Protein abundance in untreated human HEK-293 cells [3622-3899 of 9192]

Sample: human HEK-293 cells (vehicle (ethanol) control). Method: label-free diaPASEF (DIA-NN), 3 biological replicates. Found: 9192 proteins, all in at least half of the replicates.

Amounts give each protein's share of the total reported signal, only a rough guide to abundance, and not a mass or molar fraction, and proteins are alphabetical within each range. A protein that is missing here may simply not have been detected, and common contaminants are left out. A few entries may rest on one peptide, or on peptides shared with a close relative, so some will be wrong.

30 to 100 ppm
gene,protein name
AARSD1,Alanyl-tRNA editing protein Aarsd1
ABHD12,Lysophosphatidylserine lipase ABHD12
ABT1,Activator of basal transcription 1
ACSF3,"Malonate--CoA ligase ACSF3, mitochondrial"
ACTG1,"Actin, cytoplasmic 2"
ADAM10,Disintegrin and metalloproteinase domain-containing protein 10
ADPGK,ADP-dependent glucokinase
AFF4,AF4/FMR2 family member 4
AIF1L,Allograft inflammatory factor 1-like
ALG10/ALG10B,"Dol-P-Glc:Glc(2)Man(9)GlcNAc(2)-PP-Dol alpha-1,2-glucosyltransferase"
ANAPC4,Anaphase-promoting complex subunit 4
ANK3,Ankyrin-3
ANKLE2,Ankyrin repeat and LEM domain-containing protein 2
ARAP1,"Arf-GAP with Rho-GAP domain, ANK repeat and PH domain-containing protein 1"
ARFGAP3,ADP-ribosylation factor GTPase-activating protein 3
ARID1A,AT-rich interactive domain-containing protein 1A
ARID2,AT-rich interactive domain-containing protein 2
ARL2BP,ADP-ribosylation factor-like protein 2-binding protein
ARL6,ADP-ribosylation factor-like protein 6
ARL6IP4,ADP-ribosylation factor-like protein 6-interacting protein 4
ASMTL,Probable bifunctional dTTP/UTP pyrophosphatase/methyltransferase protein
ATAD2,ATPase family AAA domain-containing protein 2
ATRAID,All-trans retinoic acid-induced differentiation factor
B4GAT1,"Beta-1,4-glucuronyltransferase 1"
BAIAP2L1,BAR/IMD domain-containing adapter protein 2-like 1
BUB1B,Mitotic checkpoint serine/threonine-protein kinase BUB1 beta
C11orf68,UPF0696 protein C11orf68
C19orf25,UPF0449 protein C19orf25
CAND2,Cullin-associated NEDD8-dissociated protein 2
CCDC137,Coiled-coil domain-containing protein 137
CCDC22,Coiled-coil domain-containing protein 22
CCDC88A,Girdin
CD46,Membrane cofactor protein
CD55,Complement decay-accelerating factor
CDK7,Cyclin-dependent kinase 7
CENPF,Centromere protein F
CENPU,Centromere protein U
CEP41,Centrosomal protein of 41 kDa
CEP97,Centrosomal protein of 97 kDa
CHAC2,Glutathione-specific gamma-glutamylcyclotransferase 2
CHEK2,Serine/threonine-protein kinase Chk2
CHMP4A,Charged multivesicular body protein 4a
CNOT10,CCR4-NOT transcription complex subunit 10
COA1,Cytochrome c oxidase assembly factor 1 homolog
COG5,Conserved oligomeric Golgi complex subunit 5
COL4A3,Collagen alpha-3(IV) chain
COMMD2,COMM domain-containing protein 2
COMMD3,COMM domain-containing protein 3
COMMD4,COMM domain-containing protein 4
COQ3,"Ubiquinone biosynthesis O-methyltransferase, mitochondrial"
COX14,Cytochrome c oxidase assembly protein COX14
CRBN,Protein cereblon
CRTAP,Cartilage-associated protein
CRTC1,CREB-regulated transcription coactivator 1
CSNK1G2,Casein kinase I isoform gamma-2
CUEDC2,CUE domain-containing protein 2
CUSTOS,Protein CUSTOS
CUTC,Copper homeostasis protein cutC homolog
DAP,Death-associated protein 1
DCAF8,DDB1- and CUL4-associated factor 8
DDB2,DNA damage-binding protein 2
DDX19B,ATP-dependent RNA helicase DDX19B
DDX51,ATP-dependent RNA helicase DDX51
DEGS1,Sphingolipid delta(4)-desaturase DES1
DHRS4,Dehydrogenase/reductase SDR family member 4
DHX38,Pre-mRNA-splicing factor ATP-dependent RNA helicase PRP16
DLGAP5,Disks large-associated protein 5
DNAJC25,DnaJ homolog subfamily C member 25
DNM1,Dynamin-1
EAPP,E2F-associated phosphoprotein
EARS2,"Nondiscriminating glutamyl-tRNA synthetase EARS2, mitochondrial"
EEFSEC,Selenocysteine-specific elongation factor
ELMO2,Engulfment and cell motility protein 2
ELOVL5,Very long chain fatty acid elongase 5
ENOSF1,Mitochondrial enolase superfamily member 1
ERCC5,DNA excision repair protein ERCC-5
ERMP1,Endoplasmic reticulum metallopeptidase 1
FADD,FAS-associated death domain protein
FAM169A,Soluble lamin-associated protein of 75 kDa
FANCD2,Fanconi anemia group D2 protein
FAS,Tumor necrosis factor receptor superfamily member 6
FHL2,Four and a half LIM domains protein 2
FKBP14,Peptidyl-prolyl cis-trans isomerase FKBP14
FLAD1,FAD synthase
FNBP4,Formin-binding protein 4
FRYL,Protein furry homolog-like
GALE,UDP-glucose 4-epimerase
GID4,Glucose-induced degradation protein 4 homolog
GINS1,DNA replication complex GINS protein PSF1
GM2A,Ganglioside GM2 activator
GMPPA,Mannose-1-phosphate guanylyltransferase regulatory subunit alpha
GMPPB,Mannose-1-phosphate guanylyltransferase catalytic subunit beta
GNAI1,Guanine nucleotide-binding protein G(i) subunit alpha-1
GNL3L,Guanine nucleotide-binding protein-like 3-like protein
GOLM2,Protein GOLM2
GOLPH3L,Golgi phosphoprotein 3-like
GOSR1,Golgi SNAP receptor complex member 1
GPATCH4,G patch domain-containing protein 4
GPRASP2,G-protein coupled receptor-associated sorting protein 2
GTF2H2,General transcription factor IIH subunit 2
GXYLT1,Glucoside xylosyltransferase 1
HARS2,"Histidine--tRNA ligase, mitochondrial"
HAUS1,HAUS augmin-like complex subunit 1
HDAC6,Protein deacetylase HDAC6
HEMK2,Methyltransferase HEMK2
HINT3,Adenosine 5'-monophosphoramidase HINT3
HIP1R,Huntingtin-interacting protein 1-related protein
HRAS,GTPase HRas
HS1BP3,HCLS1-binding protein 3
HSCB,Iron-sulfur cluster co-chaperone protein HscB
IFI16,Gamma-interferon-inducible protein 16
INF2,Inverted formin-2
INTS7,Integrator complex subunit 7
ISCU,Iron-sulfur cluster assembly enzyme ISCU
JTB,Protein JTB
KAT7,Histone acetyltransferase KAT7
KIF1C,Kinesin-like protein KIF1C
KIF4A,Chromosome-associated kinesin KIF4A
KIFC1,Kinesin-like protein KIFC1
LAMB1,Laminin subunit beta-1
LARP1B,La-related protein 1B
LEMD2,LEM domain-containing protein 2
LLPH,Protein LLP homolog
LNPK,Endoplasmic reticulum junction formation protein lunapark
LYPLAL1,Lysophospholipase-like protein 1
MAN1A1,"Mannosyl-oligosaccharide 1,2-alpha-mannosidase IA"
MAOA,Amine oxidase [flavin-containing] A
MAP2K7,Dual specificity mitogen-activated protein kinase kinase 7
MAX,Protein max
MBLAC2,Acyl-coenzyme A thioesterase MBLAC2
MEAK7,MTOR-associated protein MEAK7
MECP2,Methyl-CpG-binding protein 2
MED10,Mediator of RNA polymerase II transcription subunit 10
MED28,Mediator of RNA polymerase II transcription subunit 28
MED4,Mediator of RNA polymerase II transcription subunit 4
METTL2B,tRNA N(3)-cytidine methyltransferase METTL2B
MNAT1,CDK-activating kinase assembly factor MAT1
MOCS2,Molybdopterin synthase sulfur carrier subunit
MOSPD2,Motile sperm domain-containing protein 2
MPRIP,Myosin phosphatase Rho-interacting protein
MRPL2,Large ribosomal subunit protein uL2m
MRPL41,Large ribosomal subunit protein mL41
MRPL51,Large ribosomal subunit protein mL51
MRPS14,Small ribosomal subunit protein uS14m
MRTFB,Myocardin-related transcription factor B
MTRF1L,"Peptide chain release factor 1-like, mitochondrial"
MYL6B,Myosin light chain 6B
MYO3B,Myosin-IIIb
MYO5C,Unconventional myosin-Vc
MZT2A,Mitotic-spindle organizing protein 2A
NAGA,Alpha-N-acetylgalactosaminidase
NAPG,Gamma-soluble NSF attachment protein
NAT14,Probable N-acetyltransferase 14
NDUFAF3,NADH dehydrogenase [ubiquinone] 1 alpha subcomplex assembly factor 3
NDUFC1,"NADH dehydrogenase [ubiquinone] 1 subunit C1, mitochondrial"
NEFM,Neurofilament medium polypeptide
NEURL4,Neuralized-like protein 4
NF1,Neurofibromin
NGFR,Tumor necrosis factor receptor superfamily member 16
NSMCE1,Non-structural maintenance of chromosomes element 1 homolog
NSUN6,tRNA (cytosine(72)-C(5))-methyltransferase NSUN6
NUDT12,NAD-capped RNA hydrolase NUDT12
NUDT4,Diphosphoinositol polyphosphate phosphohydrolase 2
NUSAP1,Nucleolar and spindle-associated protein 1
ORC4,Origin recognition complex subunit 4
OTUD6B,Deubiquitinase OTUD6B
OVCA2,Esterase OVCA2
PANK4,4'-phosphopantetheine phosphatase
PBX1,Pre-B-cell leukemia transcription factor 1
PBX2,Pre-B-cell leukemia transcription factor 2
PCYT1A,Choline-phosphate cytidylyltransferase A
PHF23,PHD finger protein 23
PHYKPL,5-phosphohydroxy-L-lysine phospho-lyase
PIGT,GPI-anchor transamidase component PIGT
PIK3R4,Phosphoinositide 3-kinase regulatory subunit 4
PLCB3,"1-phosphatidylinositol 4,5-bisphosphate phosphodiesterase beta-3"
PNKD,Probable thioesterase PNKD
POLR1E,DNA-directed RNA polymerase I subunit RPA49
POLR1H,DNA-directed RNA polymerase I subunit RPA12
POM121C,Nuclear envelope pore membrane protein POM 121C
POU2F1,"POU domain, class 2, transcription factor 1"
POU3F2,"POU domain, class 3, transcription factor 2"
PPOX,Protoporphyrinogen oxidase
PPP1R14C,Protein phosphatase 1 regulatory subunit 14C
PPP2R5A,Serine/threonine-protein phosphatase 2A 56 kDa regulatory subunit alpha isoform
PRKACB,cAMP-dependent protein kinase catalytic subunit beta
PRKCD,Protein kinase C delta type
PRRC2B,Protein PRRC2B
PSME4,Proteasome activator complex subunit 4
PTGR3,Prostaglandin reductase 3
PTPMT1,Phosphatidylglycerophosphatase and protein-tyrosine phosphatase 1
PTPN13,Tyrosine-protein phosphatase non-receptor type 13
PUS7L,Pseudouridylate synthase PUS7L
QPRT,Nicotinate-nucleotide pyrophosphorylase [carboxylating]
RAB5A,Ras-related protein Rab-5A
RABGEF1,Rab5 GDP/GTP exchange factor
RAD18,E3 ubiquitin-protein ligase RAD18
RASA1,Ras GTPase-activating protein 1
RB1CC1,RB1-inducible coiled-coil protein 1
RBBP6,E3 ubiquitin-protein ligase RBBP6
RCC1L,RCC1-like G exchanging factor-like protein
RCOR1,REST corepressor 1
REPS1,RalBP1-associated Eps domain-containing protein 1
RETSAT,"All-trans-retinol 13,14-reductase"
RILPL1,RILP-like protein 1
RNASET2,Ribonuclease T2
RNF181,E3 ubiquitin-protein ligase RNF181
RNF214,RING finger protein 214
RNGTT,mRNA-capping enzyme
RPAP1,RNA polymerase II-associated protein 1
RPIA,Ribose-5-phosphate isomerase
RPL22L1,Ribosomal protein eL22-like
RPTOR,Regulatory-associated protein of mTOR
SAPCD2,Suppressor APC domain-containing protein 2
SBNO1,Protein strawberry notch homolog 1
SCLY,Selenocysteine lyase
SDE2,Splicing regulator SDE2
SEC11C,Signal peptidase complex catalytic subunit SEC11C
SELENOM,Selenoprotein M
SESN2,Sestrin-2
SIRT1,NAD-dependent protein deacetylase sirtuin-1
SLAIN1,SLAIN motif-containing protein 1
SLC12A4,Solute carrier family 12 member 4
SLC1A3,Excitatory amino acid transporter 1
SLC25A17,Peroxisomal membrane protein PMP34
SLU7,Pre-mRNA-splicing factor SLU7
SNX24,Sorting nexin-24
SPR,Sepiapterin reductase
SPTLC2,Serine palmitoyltransferase 2
SREK1,Splicing regulatory glutamine/lysine-rich protein 1
STAT5B,Signal transducer and activator of transcription 5B
STEAP3,Metalloreductase STEAP3
STRIP1,Striatin-interacting protein 1
SUFU,Suppressor of fused homolog
SUGP1,SURP and G-patch domain-containing protein 1
TAF7,Transcription initiation factor TFIID subunit 7
TAOK1,Serine/threonine-protein kinase TAO1
TATDN1,Deoxyribonuclease TATDN1
TAX1BP3,Tax1-binding protein 3
TBCC,Tubulin-specific chaperone C
TERF2,Telomeric repeat-binding factor 2
THAP11,THAP domain-containing protein 11
THOC7,THO complex subunit 7
TIA1,Cytotoxic granule associated RNA binding protein TIA1
TIMM29,Mitochondrial import inner membrane translocase subunit Tim29
TKFC,Triokinase/FMN cyclase
TMBIM6,Bax inhibitor 1
TMEM192,Transmembrane protein 192
TMEM214,Transmembrane protein 214
TMEM41A,Transmembrane protein 41A
TMLHE,"Trimethyllysine dioxygenase, mitochondrial"
TMX2,Thioredoxin-related transmembrane protein 2
TNKS1BP1,182 kDa tankyrase-1-binding protein
TOM1,Target of Myb1 membrane trafficking protein
TPRKB,EKC/KEOPS complex subunit TPRKB
TRAPPC4,Trafficking protein particle complex subunit 4
TRIM32,E3 ubiquitin-protein ligase TRIM32
TRIM41,E3 ubiquitin-protein ligase TRIM41
TRIP11,Thyroid receptor-interacting protein 11
TRMT6,tRNA (adenine(58)-N(1))-methyltransferase non-catalytic subunit TRM6
TTC38,Tetratricopeptide repeat protein 38
TXN2,"Thioredoxin, mitochondrial"
UPP1,Uridine phosphorylase 1
URB2,Unhealthy ribosome biogenesis protein 2 homolog
URI1,Unconventional prefoldin RPB5 interactor 1
USP48,Ubiquitin carboxyl-terminal hydrolase 48
VKORC1,Vitamin K epoxide reductase complex subunit 1
VPS13C,Intermembrane lipid transfer protein VPS13C
VPS26B,Vacuolar protein sorting-associated protein 26B
VPS26C,Vacuolar protein sorting-associated protein 26C
VPS37B,Vacuolar protein sorting-associated protein 37B
VPS72,Vacuolar protein sorting-associated protein 72 homolog
VRK3,Serine/threonine-protein kinase VRK3
WDR13,WD repeat-containing protein 13
WDR54,WD repeat-containing protein 54
WDTC1,WD and tetratricopeptide repeats protein 1
YIPF6,Protein YIPF6
YTHDC1,YTH domain-containing protein 1